## PA5220 – Uncharacterized protein, Pseudomonas aeruginosa

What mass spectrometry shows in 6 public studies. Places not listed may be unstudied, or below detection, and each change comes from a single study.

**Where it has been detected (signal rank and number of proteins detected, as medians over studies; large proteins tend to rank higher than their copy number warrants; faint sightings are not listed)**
- cultured cells; no. 710 of 3300 (6 studies, 320 to 1500)

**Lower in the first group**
- oxaborole-resistant mutant 5 vs wild type, in Pseudomonas aeruginosa cultured in LB medium to early stationary phase: 1.9-fold (n=4)
- oxaborole-resistant mutant 7 vs wild type, in Pseudomonas aeruginosa cultured in LB medium to early stationary phase: 1.9-fold (n=4)
- oxaborole-resistant mutant 10 vs wild type, in Pseudomonas aeruginosa cultured in LB medium to early stationary phase: 2-fold (n=4)
- oxaborole-resistant mutant 11 vs wild type, in Pseudomonas aeruginosa cultured in LB medium to early stationary phase: 3.7-fold (n=4)